## Rattus norvegicus Nup205 Nucleoporin 205 [D4A7R3]

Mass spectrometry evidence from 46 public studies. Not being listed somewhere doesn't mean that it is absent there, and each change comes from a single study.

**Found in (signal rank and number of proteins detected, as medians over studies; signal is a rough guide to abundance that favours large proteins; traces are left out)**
* prostate: #92 of 3900 (1 study)
* heart primordium: #520 of 7200 (1 study)
* primitive heart tube: #610 of 7100 (1 study)
* biotube graft: #310 of 1600 (1 study)
* R28 cells: #660 of 4200 (1 study)
* INS-1 cells: #750 of 5000 (1 study)
* Sertoli cells: #720 of 4400 (1 study)
* neurointermediate lobe of pituitary: #1000 of 7400 (2 studies, 680 to 1300)
* RCS cells: #710 of 3400 (1 study)
* astrocytes: #820 of 3700 (1 study)
* spermatocytes: #890 of 4300 (1 study)
* bone marrow mesenchymal stromal cells: #1200 of 7300 (1 study)
* thymus: #960 of 3800 (1 study)
* cardiomyocyte-neuron co-culture: #830 of 2500 (1 study)
* INS-1E cells: #1400 of 6300 (2 studies, 1200 to 1600)
* spermatids: #1100 of 4200 (1 study)
* NR8383 cells: #2000 of 6000 (1 study)
* cardiomyocytes: #2000 of 5500 (1 study)
* hippocampus: #2400 of 8000 (3 studies, 2200 to 4600)
* spinal cord: #2300 of 6900 (2 studies, 500 to 4000)
* cultured neuronal cells: #2200 of 6300 (1 study)
* heart left ventricle: #1700 of 3900 (1 study)
* ovary: #1400 of 2400 (1 study)
* oligodendrocyte precursor cells: #1700 of 3400 (1 study)
* cortical neurons: #2100 of 4700 (1 study)
* atrial cardiomyocytes: #2100 of 4400 (1 study)
* heart: #2600 of 6400 (3 studies, 1700 to 2900)
* liver: #2100 of 3900 (6 studies, 1400 to 2600)
* left atrium: #2700 of 5600 (1 study)
* PC12 cells: #2200 of 3700 (2 studies)
* kidney: #3300 of 7600 (2 studies, 2300 to 4200)
* frontal cortex: #3100 of 6700 (1 study)
* right atrium: #2800 of 5700 (1 study)
* submandibular gland: #2800 of 4700 (1 study)
* trigeminal ganglion: #2800 of 4800 (1 study)
* glomerulus: #3200 of 6200 (1 study)
* left ventricle: #3000 of 5400 (1 study)
* right ventricle: #3200 of 5300 (1 study)
* kidney tubules: #3400 of 5900 (1 study)

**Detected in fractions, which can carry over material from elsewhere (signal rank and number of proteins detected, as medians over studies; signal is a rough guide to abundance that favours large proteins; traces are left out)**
* INS-1E cells, nucleus: #190 of 9300 (1 study)
* L6 myoblasts, membranes: #590 of 6200 (1 study)

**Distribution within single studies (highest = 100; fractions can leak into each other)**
* fractions of INS-1E cells: nucleus 100, whole 5, cytoplasm 3, membranes 1

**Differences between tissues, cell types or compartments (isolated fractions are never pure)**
* cytoplasm vs total lysate [Rattus norvegicus INS-1E cells]: 2.2-fold lower (n=3)
* membrane fraction vs total lysate [Rattus norvegicus INS-1E cells]: 13-fold lower (n=3)
* nucleus vs total lysate [Rattus norvegicus INS-1E cells]: 17-fold higher (n=3)

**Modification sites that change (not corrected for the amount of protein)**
* S1165 phosphorylation (D4A7R3): aripiprazole vs untreated [differentiated rat L6 myotubes]: quantified only in aripiprazole (n=4)